Title: Ubiquinone biosynthesis O-methyltransferase, mitochondrial (COQ3) in Homo sapiens (entries 1 to 152 of 304)

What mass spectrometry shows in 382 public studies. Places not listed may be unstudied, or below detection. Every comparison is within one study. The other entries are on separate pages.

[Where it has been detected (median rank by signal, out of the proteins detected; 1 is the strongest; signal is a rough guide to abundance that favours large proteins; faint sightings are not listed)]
• right atrial appendage [#320 of 3900 (1 study)]
• soleus muscle [#430 of 4700 (2 studies, 400 to 470)]
• right ventricle myocardium [#470 of 2600 (1 study)]
• left ventricle [#770 of 5000 (5 studies, 610 to 930)]
• skeletal muscle fibers [#580 of 2000 (6 studies, 300 to 950)]
• skeletal muscle [#660 of 2300 (14 studies, middle half 470 to 1100)]
• heart left ventricle [#810 of 3100 (5 studies, 500 to 1100)]
• myocardium [#820 of 2800 (1 study)]
• left ventricle myocardium [#840 of 2700 (2 studies, 430 to 1300)]
• left atrium [#1200 of 5300 (1 study)]
• mammary xenograft tumor (Homo sapiens with Mus musculus) [#1500 of 8100 (1 study)]
• interventricular septum [#1300 of 5400 (1 study)]
• endometrium [#1200 of 4000 (1 study)]
• occipital artery [#1300 of 4200 (1 study)]
• heart [#1100 of 3100 (4 studies, 320 to 1800)]
• parietal cortex [#1200 of 3700 (1 study)]
• right atrium [#1500 of 5200 (2 studies, 1300 to 1700)]
• primary hepatocytes [#1500 of 5400 (2 studies, 1500 to 1600)]
• type 2 skeletal muscle fibers [#950 of 1900 (1 study)]
• left atrial appendage [#1000 of 2200 (1 study)]
• iPSC-derived cardiomyocytes [#2100 of 8500 (2 studies, 420 to 3800)]
• type 1 skeletal muscle fibers [#1000 of 1900 (1 study)]
• muscle-tendon tissue [#1300 of 3000 (1 study)]
• frontal cortex [#1600 of 4100 (3 studies, 1500 to 3300)]
• endothelial colony forming cells [#2200 of 8300 (1 study)]
• medulla oblongata [#1300 of 2900 (1 study)]
• occipital cortex [#1500 of 3800 (1 study)]
• prostate tumor orthograft (Homo sapiens with Mus musculus) [#1400 of 3000 (1 study)]
• iPSC-derived macrophages [#2400 of 9100 (1 study)]
• temporal artery [#1700 of 4200 (1 study)]
• PEO1 cells [#2200 of 6300 (1 study)]
• germinal vesicle oocytes [#2200 of 6000 (1 study)]
• hepatocytes [#2000 of 4500 (5 studies, 1600 to 2200)]
• SK-BR-3 cells [#2300 of 5600 (1 study)]
• liver [#2100 of 4800 (16 studies, middle half 1900 to 2900)]
• OV231 cells [#2600 of 7200 (1 study)]
• iPSC-derived dopaminergic neurons [#3000 of 8800 (1 study)]
• esophagus [#2600 of 6000 (1 study)]
• COR-L24 cells [#3100 of 8500 (1 study)]
• liver spheroids [#2600 of 5900 (1 study)]
• T-REx-293 cells [#3200 of 8900 (1 study)]
• cardiac microtissues [#1800 of 2800 (1 study)]
• K029A cells [#2700 of 6300 (1 study)]
• OVCAR-3 cells [#3200 of 8700 (2 studies, 1900 to 4500)]
• hepatocyte spheroids [#2000 of 3200 (3 studies, 1500 to 2400)]
• colon [#2600 of 5600 (2 studies, 1400 to 3800)]
• cerebral cortex [#2700 of 5600 (3 studies, 1500 to 3400)]
• BE(2)-C cells [#3100 of 7400 (1 study)]
• KYSE-270 cells [#3200 of 8300 (1 study)]
• SW1463 cells [#3400 of 8600 (1 study)]
• MCF7-TR cells [#2000 of 3100 (1 study)]
• jejunal enterocytes [#2800 of 6200 (1 study)]
• OCI-AML3 cells [#2400 of 4300 (1 study)]
• valve interstitial cells [#3200 of 7600 (1 study)]
• skin [#2700 of 5200 (1 study)]
• NCI-H292 cells [#2900 of 6000 (1 study)]
• SU.86.86 cells [#3400 of 7900 (1 study)]
• colorectal adenoma [#3000 of 6300 (2 studies, 2500 to 3600)]
• WaGa cells (Homo sapiens with Merkel cell polyomavirus) [#2500 of 4200 (1 study)]
• proximal tubular epithelial cells [#3100 of 6400 (1 study)]
• NCI-H929 cells [#3600 of 8500 (1 study)]
• patient-derived tumoroids [#3200 of 6600 (1 study)]
• Ewing sarcoma xenograft tumors (Homo sapiens with Mus musculus) [#2900 of 5600 (1 study)]
• NCI-H660 cells [#3800 of 9500 (1 study)]
• T47D cells [#3000 of 5700 (2 studies, 2800 to 3200)]
• LNCaP AI cells [#3200 of 6700 (1 study)]
• temporal cortex [#2900 of 5300 (1 study)]
• cardiac organoids [#2900 of 5200 (2 studies, 1500 to 4300)]
• mobilized peripheral blood CD34+ cells [#3700 of 8300 (1 study)]
• adrenal gland [#3200 of 6300 (3 studies, 1600 to 4300)]
• LNCaP cells [#3200 of 6300 (3 studies, 3200 to 3700)]
• bile duct [#2800 of 4600 (1 study)]
• SK-N-BE(2)-C cells [#2800 of 4700 (1 study)]
• A549 cells (Homo sapiens with Simian adenovirus Y25 with Severe acute respiratory syndrome coronavirus 2) [#3300 of 6400 (1 study)]
• Kasumi-1 cells [#2800 of 4500 (1 study)]
• thoracic aorta [#3400 of 6800 (1 study)]
• MEG-01 cells [#3600 of 7300 (2 studies, 3400 to 3800)]
• Merkel cell carcinoma xenograft tumor (Homo sapiens with Mus musculus) [#4300 of 11000 (1 study)]
• prostate cancer cells [#4100 of 9600 (1 study)]
• Calu-3 cells [#3600 of 7400 (2 studies, 3300 to 4000)]
• subcutaneous adipose tissue [#2900 of 4800 (2 studies, 2400 to 3500)]
• RC-K8 cells [#3800 of 7800 (1 study)]
• fibroblasts (Homo sapiens with Human betaherpesvirus 5) [#3600 of 6900 (1 study)]
• N/TERT-1 keratinocytes [#3600 of 6900 (1 study)]
• PSN1 cells [#4100 of 8900 (1 study)]
• differentiated neural progenitor cells [#3300 of 5900 (1 study)]
• bone marrow plasma cells [#2700 of 3900 (1 study)]
• SK-MEL-2 cells [#3500 of 6600 (1 study)]
• LS180 cells [#4600 of 11000 (1 study)]
• SK-MEL-28 cells [#4500 of 11000 (1 study)]
• prefrontal cortex [#4000 of 8500 (1 study)]
• 22Rv1 cells [#3300 of 5600 (6 studies, 1900 to 3500)]
• skin tumor [#3500 of 6500 (1 study)]
• hippocampus [#2800 of 4100 (1 study)]
• white matter [#3700 of 6900 (1 study)]
• LP-1 cells [#4000 of 8100 (1 study)]
• THP-1 cells [#3600 of 6700 (2 studies, 3300 to 3900)]
• A375 cells [#4000 of 8000 (4 studies, 3000 to 6000)]
• A375R cells [#3300 of 5600 (1 study)]
• AMO-1 cells [#3200 of 5300 (1 study)]
• SW620 cells [#3800 of 7200 (2 studies, 2500 to 5100)]
• LS1034 cells [#4000 of 7900 (1 study)]
• MIA PaCa-2 cells [#3600 of 6400 (4 studies, 3400 to 3900)]
• BT-20 cells [#4000 of 8100 (1 study)]
• cancer cell lines [#3800 of 7300 (1 study)]
• HEK293 cells [#3800 of 7100 (23 studies, middle half 3000 to 4400)]
• gastric cancer cell lines [#3900 of 7500 (1 study)]
• HaCaT cells (Homo sapiens with Human alphaherpesvirus 1) [#3400 of 5800 (1 study)]
• substantia nigra [#3200 of 5000 (2 studies, 2800 to 3600)]
• astrocytes (Homo sapiens with Human immunodeficiency virus 1 with Severe acute respiratory syndrome coronavirus 2) [#3400 of 5600 (1 study)]
• QBI-293 cells [#3800 of 7000 (1 study)]
• HepG2 cells [#4100 of 8200 (9 studies, middle half 3800 to 4900)]
• leukemic stem/progenitor cells [#4000 of 7800 (1 study)]
• intestinal organoid monolayers (Homo sapiens with microbial community) [#3600 of 6300 (1 study)]
• 1321N1 cells [#4800 of 11000 (1 study)]
• JJN-3 cells [#4200 of 8400 (1 study)]
• kidney cortex [#3200 of 4600 (2 studies, 2200 to 4100)]
• HCT116 cells [#4000 of 7400 (9 studies, middle half 3300 to 4800)]
• jejunal mucosa [#3700 of 6400 (1 study)]
• Huh7 cells (Homo sapiens with MERS coronavirus) [#3900 of 6900 (1 study)]
• 293T cells [#4100 of 7600 (1 study)]
• foreskin fibroblasts [#4400 of 9000 (1 study)]
• 293T cells (Homo sapiens with Severe acute respiratory syndrome coronavirus 2) [#4100 of 7600 (1 study)]
• TT cells [#4200 of 8100 (1 study)]
• colorectal tumor [#4300 of 8000 (2 studies, 3500 to 5000)]
• MCF-7 cells [#4200 of 7800 (11 studies, middle half 4000 to 5100)]
• astrocytes (Homo sapiens with Severe acute respiratory syndrome coronavirus 2) [#3600 of 5600 (1 study)]
• MOLT-4 cells [#3700 of 6100 (1 study)]
• HEK293T cells (Homo sapiens with Severe acute respiratory syndrome coronavirus 2) [#3500 of 5200 (1 study)]
• AML cells [#3700 of 6000 (3 studies, 3100 to 3800)]
• H1299 cells [#4200 of 7500 (2 studies, 3500 to 4800)]
• KM12L4a cells [#3600 of 5600 (1 study)]
• iPSC-derived midbrain progenitor cells [#4000 of 6700 (1 study)]
• PANC-1 cells [#4300 of 7800 (3 studies, 4100 to 4400)]
• A673 cells [#3900 of 6300 (1 study)]
• BT-474 cells [#4300 of 7700 (2 studies, 3300 to 5300)]
• HaCaT cells [#4500 of 8400 (3 studies, 3500 to 6100)]
• induced hepatocytes [#3700 of 5900 (1 study)]
• cortical organoids [#3800 of 6100 (1 study)]
• kidney tubulointerstitium [#4000 of 6800 (1 study)]
• fibroblasts [#4000 of 6800 (1 study)]
• Huh7 cells (Homo sapiens with Severe acute respiratory syndrome coronavirus 2) [#4300 of 7600 (1 study)]
• embryonic stem cells [#4700 of 9300 (2 studies, 4300 to 5200)]
• neurons [#3700 of 5800 (1 study)]
• cultured breast cell line [#4100 of 6900 (1 study)]
• Calu-3 cells (Homo sapiens with Severe acute respiratory syndrome coronavirus 2) [#4300 of 7400 (3 studies, 3500 to 4300)]
• SNU-C5 cells (Homo sapiens with Escherichia coli) [#4700 of 9100 (1 study)]
• A549 cells [#4200 of 7200 (15 studies, middle half 3400 to 4900)]
• K562 cells [#4200 of 7000 (8 studies, middle half 3500 to 4400)]
• iPSC-derived astrocytes [#3900 of 6000 (2 studies, 3500 to 4300)]
• SNU-C5 cells [#4500 of 8000 (1 study)]
• A431 cells [#4500 of 7900 (3 studies, 2900 to 4700)]